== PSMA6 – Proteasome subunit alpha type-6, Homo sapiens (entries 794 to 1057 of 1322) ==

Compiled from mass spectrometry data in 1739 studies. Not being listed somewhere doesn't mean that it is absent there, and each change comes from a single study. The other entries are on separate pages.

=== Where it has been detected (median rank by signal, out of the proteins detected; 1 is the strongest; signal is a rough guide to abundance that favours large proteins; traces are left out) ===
• 1BR3-hTERT cells [#1100 of 7400 (1 study)]
• meibomian gland carcinoma cells [#800 of 3800 (1 study)]
• urothelial cells [#1100 of 7500 (1 study)]
• renal proximal tubular epithelial cells (Homo sapiens with BK polyomavirus) [#1100 of 7500 (1 study)]
• Tig120 fibroblasts [#780 of 3500 (1 study)]
• HMC3 cells [#1200 of 8100 (2 studies, 450 to 1900)]
• iPSC-derived skeletal muscle cells [#460 of 1200 (1 study)]
• infrarenal aorta [#650 of 2300 (1 study)]
• Hs 578T cells [#1000 of 5600 (2 studies, 890 to 1100)]
• follicular fluid [#420 of 980 (1 study)]
• esophageal epithelium [#670 of 2500 (1 study)]
• KM12 cells [#1000 of 5500 (2 studies, 920 to 1100)]
• middle temporal gyrus [#770 of 3200 (1 study)]
• iPSC-derived neural stem cells [#520 of 1500 (1 study)]
• urinary bladder [#750 of 3100 (2 studies, 640 to 860)]
• glioblastoma tumor [#760 of 3100 (1 study)]
• lymphoblastoid cells [#820 of 3600 (2 studies, 560 to 1100)]
• ReN-derived astrocytes [#660 of 2300 (1 study)]
• breast lobules [#410 of 900 (1 study)]
• ovarian clear cell carcinoma cells [#1100 of 6100 (1 study)]
• pancreatic neuroendocrine neoplasm [#1100 of 7000 (1 study)]
• renal proximal tubular epithelial cells [#1200 of 7500 (1 study)]
• BJ fibroblasts [#680 of 2500 (1 study)]
• high-grade glioma [#810 of 3500 (2 studies, 730 to 890)]
• ovary [#840 of 3600 (2 studies)]
• SW480 and SW620 cells [#850 of 3700 (1 study)]
• HaCaT cells (Homo sapiens with Human alphaherpesvirus 1) [#1100 of 5800 (1 study)]
• dental pulp [#410 of 870 (1 study)]
• glioblastoma stem cells [#760 of 2900 (2 studies, 370 to 1200)]
• frontal cortex [#860 of 3700 (5 studies, 640 to 1200)]
• MEL202 R625G-DEG cells [#1300 of 7900 (1 study)]
• medulloblastoma tumor [#1300 of 8300 (1 study)]
• thyroid [#630 of 1900 (3 studies, 490 to 780)]
• diffuse intrinsic pontine glioma cells [#730 of 2600 (1 study)]
• heart left ventricle [#790 of 3100 (5 studies, 650 to 1100)]
• distal colon [#570 of 1600 (1 study)]
• sensorimotor cortex [#820 of 3200 (1 study)]
• appendix [#650 of 2000 (1 study)]
• proximal colon [#570 of 1600 (1 study)]
• white matter [#810 of 3100 (4 studies, 610 to 960)]
• left atrial appendage [#680 of 2200 (1 study)]
• skin dermal-epidermal junction [#440 of 920 (1 study)]
• mitral valve [#800 of 3000 (1 study)]
• cerebellum [#900 of 3700 (5 studies, 540 to 1100)]
• SUIT-2.028 cells [#620 of 1700 (1 study)]
• carotid atherosclerotic plaque [#810 of 3000 (2 studies, 490 to 1100)]
• left ventricle myocardium [#770 of 2700 (2 studies, 570 to 980)]
• terminal ileum [#580 of 1500 (1 study)]
• oral squamous cell carcinoma [#1000 of 4600 (1 study)]
• craniopharyngioma [#900 of 3600 (1 study)]
• brain [#1000 of 4700 (5 studies, 430 to 1200)]
• temporal artery [#980 of 4200 (1 study)]
• muscle-tendon tissue [#830 of 3000 (1 study)]
• HLE-B3 cells [#1000 of 4600 (1 study)]
• occipital cortex [#950 of 3800 (1 study)]
• proximal tubular epithelial cells [#1200 of 6400 (1 study)]
• tubulointerstitium [#560 of 1300 (1 study)]
• dermal microvascular endothelial cells [#1300 of 6700 (2 studies, 560 to 2000)]
• Patu-T cells [#820 of 2800 (1 study)]
• gastric tumor tissue [#600 of 1500 (1 study)]
• saliva [#440 of 810 (8 studies, middle half 380 to 550)]
• gastric tumor stroma [#620 of 1500 (1 study)]
• kidney tubules [#1100 of 5000 (1 study)]
• breast cell lines [#770 of 2300 (1 study)]
• bile duct [#1100 of 4600 (1 study)]
• oral squamous cell carcinoma tissue [#660 of 1700 (1 study)]
• myocardium [#850 of 2800 (1 study)]
• CA1 region of hippocampus [#1200 of 5300 (1 study)]
• H1975 cells [#890 of 3000 (1 study)]
• premotor cortex [#980 of 3700 (1 study)]
• epithelial cells [#870 of 2900 (1 study)]
• lung airway cells [#630 of 1500 (1 study)]
• gastric tumor tissue immune cells [#670 of 1600 (1 study)]
• coronary artery [#500 of 880 (1 study)]
• KM12L4a cells [#1300 of 5600 (1 study)]
• amygdala [#700 of 1700 (1 study)]
• intestine [#830 of 2400 (2 studies, 690 to 970)]
• hippocampus [#1100 of 4100 (4 studies, 650 to 1600)]
• bronchoalveolar lavage fluid (Homo sapiens with Severe acute respiratory syndrome coronavirus 2) [#460 of 720 (1 study)]
• duodenum [#630 of 1300 (2 studies, 620 to 640)]
• TIG-3 cells [#1400 of 6700 (1 study)]
• urothelial tumor cells [#1100 of 3700 (1 study)]
• seminal vesicle [#750 of 1800 (1 study)]
• temporal lobe [#1100 of 3800 (1 study)]
• occipital artery [#1100 of 4200 (1 study)]
• dorsolateral prefrontal cortex [#950 of 2800 (1 study)]
• HCT-15 cells [#1400 of 5900 (2 studies, 400 to 2300)]
• HCC38 cells [#560 of 960 (1 study)]
• D283 Med cells [#1800 of 9600 (1 study)]
• SGBS preadipocytes [#920 of 2600 (1 study)]
• HEK293T cells (Homo sapiens with Human immunodeficiency virus 2) [#520 of 820 (1 study)]
• fibroblasts (Homo sapiens with Human betaherpesvirus 5) [#1500 of 6900 (1 study)]
• 1411H cells [#840 of 2100 (1 study)]
• urine [#880 of 2200 (5 studies, 610 to 1800)]
• urothelial tumoroids [#1200 of 3800 (1 study)]
• gingiva [#720 of 1400 (1 study)]
• decidua [#840 of 1900 (1 study)]
• exocrine pancreas [#1500 of 5800 (2 studies, 710 to 2300)]
• glomeruli [#790 of 1600 (3 studies, 150 to 920)]
• CHP-212 cells [#870 of 1900 (1 study)]
• metastatic tumor [#910 of 2100 (1 study)]
• OSU-CLL cells [#590 of 840 (1 study)]
• CHME3 cells [#1300 of 3800 (1 study)]
• adrenal medulla [#1000 of 2400 (1 study)]
• uterosacral ligament [#610 of 870 (1 study)]
• temporal cortex [#1500 of 4800 (2 studies, 690 to 2200)]
• prefrontal cortex [#860 of 1600 (3 studies, 400 to 880)]
• paraganglioma [#1300 of 3500 (1 study)]
• motor cortex [#1200 of 3000 (1 study)]
• liver microtissues [#790 of 1300 (1 study)]
• perirhinal cortex [#1600 of 4900 (1 study)]
• Purkinje cells [#1300 of 3400 (1 study)]
• HFF cells infected with parasites (Toxoplasma gondii with Homo sapiens) [#1400 of 4000 (1 study)]
• amniotic fluid cells [#970 of 1800 (3 studies, 500 to 1200)]
• intracellular in epithelial cells (Pseudomonas aeruginosa with Homo sapiens) [#1500 of 4200 (1 study)]
• MKN45 cells [#1100 of 2400 (1 study)]
• blood serum [#860 of 1300 (1 study)]
• HFE145 cells [#1100 of 2400 (1 study)]
• neuroblastoma cells [#940 of 1600 (3 studies, 160 to 1200)]
• MDA-MB-435 cells [#1100 of 2000 (1 study)]
• medulla oblongata [#1400 of 2900 (1 study)]
• NUGC-4 cells [#1300 of 2300 (1 study)]
• entorhinal cortex [#1900 of 4800 (1 study)]
• prostate tumor orthograft (Homo sapiens with Mus musculus) [#1600 of 3100 (1 study)]
• parietal cortex [#1800 of 3700 (1 study)]
• 451Lu cells [#2800 of 4000 (1 study)]
• mammary xenograft tumor (Homo sapiens with Mus musculus) [#4000 of 8100 (1 study)]
• municipal wastewater influent (microbial community with Homo sapiens) [#5900 of 9000 (1 study)]

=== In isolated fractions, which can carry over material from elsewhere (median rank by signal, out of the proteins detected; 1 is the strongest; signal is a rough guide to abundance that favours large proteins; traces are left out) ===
• LNCaP cells, extracellular vesicles [#20 of 3800 (1 study)]
• cingulate gyrus, sarkosyl-insoluble fraction [#24 of 1100 (1 study)]
• LS1034 cells, culture medium [#56 of 5700 (1 study)]
• JEG-3 cells, extracellular vesicles [#58 of 1600 (1 study)]
• PC-3 cells, extracellular vesicles [#96 of 3600 (1 study)]
• breast fibroblasts, extracellular vesicles [#55 of 1100 (1 study)]
• SW480 cells, culture medium [#100 of 3700 (2 studies, 100 to 110)]
• Brodmann area 39 cortex, sarkosyl-insoluble fraction [#69 of 1200 (1 study)]
• AC16 cells, extracellular vesicles [#89 of 2000 (1 study)]
• pancreatic ductal adenocarcinoma cells, secretome [#110 of 3100 (1 study)]
• DiFi cells, extracellular nanoparticles [#72 of 1300 (1 study)]
• BLaER1 cells, chromatin [#140 of 4800 (1 study)]
• red blood cells, membranes [#56 of 770 (2 studies, 38 to 75)]
• RKO cells, culture medium [#100 of 2200 (1 study)]
• spinal microtissues, culture medium [#67 of 830 (1 study)]
• HPDE cells, culture medium [#110 of 2000 (1 study)]
• angular gyrus, sarkosyl-insoluble fraction [#220 of 7500 (1 study)]
• COLO 205 cells, culture medium [#120 of 2200 (1 study)]
• N/TERT keratinocytes, culture medium [#68 of 740 (1 study)]
• OMM2.5 cells, extracellular vesicles [#100 of 1600 (1 study)]
• MDA-MB-231 cells, cytosol [#160 of 4200 (1 study)]
• MHCC97L cells, culture medium [#85 of 1100 (1 study)]
• red blood cells, membrane vesicles [#53 of 410 (1 study)]
• mesenchymal stromal cells, extracellular vesicles [#120 of 2200 (1 study)]
• endothelial cells, extracellular vesicles [#88 of 1100 (1 study)]
• HEK293F cells, cytoplasm [#200 of 5700 (1 study)]
• HCT116 cells, culture medium [#140 of 2400 (2 studies, 120 to 150)]
• RL95-2 cells, extracellular vesicles [#100 of 1400 (1 study)]
• A549 cells, culture medium [#150 of 2900 (2 studies, 76 to 220)]
• HT-29 cells, culture medium [#140 of 2200 (1 study)]
• ASC52telo cells, extracellular vesicles [#180 of 3700 (1 study)]
• A549 cells, late endosomes (Homo sapiens with Influenza A virus) [#260 of 7200 (1 study)]
• HNSCC cell lines, culture medium [#170 of 3000 (1 study)]
• breast cancer cell lines, culture medium [#120 of 1500 (1 study)]
• apoptotic bodies, extracellular vesicles [#150 of 2200 (1 study)]
• HEK293T cells, gel filtration complex fractions [#120 of 1500 (1 study)]
• MDA-MB-231 cells, membranes [#210 of 4300 (1 study)]
• brain microvascular endothelial cells, extracellular vesicles (Homo sapiens with Escherichia coli) [#110 of 1200 (1 study)]
• myotubes, culture medium [#160 of 2500 (1 study)]
• HBEC3-KT cells, culture medium [#74 of 460 (1 study)]
• SUIT-2 cells, culture medium [#150 of 1900 (1 study)]
• MIA PaCa-2 cells, membranes [#170 of 2300 (1 study)]
• LoVo cells, culture medium [#160 of 2100 (1 study)]
• THP-1 cells, culture medium [#160 of 2000 (1 study)]
• MDA-MB-468 cells, culture medium [#170 of 2400 (1 study)]
• BEAS-2B cells, cytoplasm [#220 of 3800 (1 study)]
• IMR-90 cells, soluble fraction [#300 of 7100 (1 study)]
• 1411H cells, culture medium [#110 of 990 (1 study)]
• HUVEC, culture medium [#200 of 3100 (1 study)]
• JEG-3 cells, extracellular vesicles (Homo sapiens with Zika virus) [#150 of 1600 (1 study)]
• H522 cells, culture medium [#130 of 1300 (1 study)]
• 3D bone model, culture medium [#190 of 2300 (1 study)]
• YTS-1 cells, extracellular vesicles [#82 of 410 (1 study)]
• fibroblasts, cytosol (Homo sapiens with Murine respirovirus) [#310 of 5900 (1 study)]
• fibroblasts, cytosol [#320 of 6100 (1 study)]
• Huh7 cells, culture medium [#160 of 1400 (1 study)]
• Jurkat cells, extracellular vesicles [#230 of 3100 (2 studies, 200 to 250)]
• Caco-2 cells, culture medium [#190 of 2100 (2 studies, 180 to 190)]
• hippocampus, lysis buffer extract [#270 of 4300 (1 study)]
• blood plasma, depleted of abundant proteins [#160 of 1400 (5 studies, 75 to 1300)]
• foreskin fibroblasts, nucleus [#280 of 4500 (1 study)]
• lung cancer cell lines, culture medium [#270 of 4100 (1 study)]
• MIA PaCa-2 cells, culture medium [#220 of 2600 (2 studies, 140 to 290)]
• colorectal cancer organoids, culture medium [#260 of 3700 (1 study)]
• HEK293F cells, cytosol [#230 of 2900 (1 study)]
• AGS cells, extracellular vesicles [#160 of 1400 (1 study)]
• HCC4018 cells, culture medium [#160 of 1500 (1 study)]
• vascular smooth muscle cells, extracellular vesicles [#270 of 3900 (1 study)]
• H2228 cells, culture medium [#160 of 1300 (1 study)]
• BxPC-3 cells, culture medium [#220 of 2600 (1 study)]
• colorectal cancer cell lines, culture medium [#280 of 4100 (1 study)]
• monocyte-derived macrophages, culture medium [#130 of 930 (1 study)]
• MT-2 cells, culture medium (Homo sapiens with human T-lymphotropic virus 1) [#130 of 830 (1 study)]
• THP-1 macrophages, culture medium [#140 of 970 (3 studies, 80 to 190)]
• induced pluripotent stem cells, culture medium [#180 of 1600 (1 study)]
• H1299 cells, nuclear inclusions [#260 of 3300 (1 study)]
• brain microvascular endothelial cells, culture medium [#190 of 1700 (1 study)]
• amniotic epithelial cells, culture medium [#140 of 890 (1 study)]
• NGP cells, plasma membrane [#340 of 5500 (1 study)]
• SW1573 cells, culture medium [#140 of 970 (1 study)]
• pancreatic stellate cells, culture medium [#210 of 2100 (1 study)]
• brain microvascular endothelial cells, extracellular vesicles [#180 of 1500 (2 studies, 150 to 210)]
• AGS cells, extracellular vesicles (Homo sapiens with Helicobacter pylori) [#190 of 1600 (1 study)]
• AsPC-1 cells, culture medium [#170 of 1300 (1 study)]
• A431 cells, culture medium [#160 of 1100 (1 study)]
• glioblastoma cells, culture medium [#230 of 2300 (2 studies, 200 to 260)]
• A549 cells, early endosomes (Homo sapiens with Influenza A virus) [#410 of 7400 (1 study)]
• H3255 cells, culture medium [#140 of 840 (1 study)]
• blood, depleted of abundant proteins [#160 of 1100 (1 study)]
• foreskin fibroblasts, cytoplasm [#370 of 5900 (1 study)]
• NCI-H2081 cells, culture medium [#180 of 1400 (1 study)]
• endometrial tumor, extracellular vesicles [#150 of 900 (1 study)]
• HaCaT cells, culture medium [#160 of 1100 (3 studies, 120 to 190)]
• MDA-MB-231 cells, extracellular vesicles [#220 of 1800 (4 studies, 96 to 320)]
• HEK293 cells, cytosol [#240 of 2200 (2 studies, 150 to 320)]
• HCC4006 cells, culture medium [#150 of 850 (1 study)]
• H1975 cells, culture medium [#150 of 920 (2 studies, 140 to 160)]
• placenta, culture medium [#97 of 360 (1 study)]
• frontal cortex, sarkosyl-insoluble fraction [#190 of 1400 (2 studies, 180 to 200)]
• melanoma cells, 40S ribosomal subunits [#110 of 460 (1 study)]
• Man-13 embryonic stem cells, culture medium [#250 of 2300 (1 study)]
• MCF-7 cells, culture medium [#120 of 580 (1 study)]
• MDA-MB-231 cells, culture medium [#270 of 2700 (3 studies, 260 to 270)]
• 16HBE14o- cells, extracellular vesicles [#150 of 830 (1 study)]
• HPDE H6c7 cells, culture medium [#120 of 510 (1 study)]
• MCF-7 cells, extracellular vesicles [#240 of 2000 (4 studies, 210 to 720)]
• neuroblastoma tumoroids, culture medium [#190 of 1200 (1 study)]
• H1650 cells, culture medium [#140 of 730 (1 study)]
• keratinocytes, culture medium [#200 of 1400 (2 studies, 180 to 220)]
• HEK293 cells, culture medium [#240 of 1900 (2 studies, 230 to 250)]
• pancreatic cancer cell lines, culture medium [#360 of 4100 (1 study)]
• PLB-985 cells, extracellular vesicles [#220 of 1500 (1 study)]
• blood serum, depleted of abundant proteins [#200 of 1200 (1 study)]
• retina, lysis buffer extract [#380 of 4400 (1 study)]
• lung, soluble fraction [#280 of 2300 (1 study)]
• PANC-1 cells, culture medium [#270 of 2200 (2 studies, 180 to 360)]
• engineered vascular tissue, soluble extract [#520 of 8100 (1 study)]
• pancreatic cancer cells, culture medium [#210 of 1300 (1 study)]
• U2OS cells, mitochondria-enriched membranes [#370 of 3900 (1 study)]
• PLB-985 cells, extracellular vesicles (Homo sapiens with Aspergillus fumigatus) [#230 of 1500 (1 study)]
• T-47D cells, extracellular vesicles [#160 of 690 (1 study)]
• kidney organoids, cellular fraction [#390 of 4100 (1 study)]
• iPSC-derived cardiomyocytes, culture medium [#240 of 1500 (1 study)]
• tumoroids, culture medium [#170 of 760 (1 study)]
• prostate cancer cells, culture medium [#370 of 3600 (2 studies, 240 to 490)]
• cerebral organoids, extracellular vesicles [#220 of 1300 (1 study)]
• adipocytes, culture medium [#250 of 1600 (1 study)]
• bone marrow mesenchymal stem cells, culture medium [#170 of 760 (2 studies, 110 to 230)]
• seminal plasma, extracellular vesicles [#290 of 2200 (1 study)]
• amniotic mesenchymal stem cells, culture medium [#200 of 970 (1 study)]
• CD8+ T cells, extracellular vesicles [#150 of 580 (1 study)]
• HEK293 cells, soluble fraction [#420 of 4300 (1 study)]
• NALM-6 cells, SMA-resistant membranes [#150 of 580 (1 study)]
• HepaRG cells, culture medium [#160 of 640 (1 study)]
• MCF10A cells, extracellular vesicles [#290 of 2100 (1 study)]
• LN-308 cells, culture medium [#210 of 1100 (1 study)]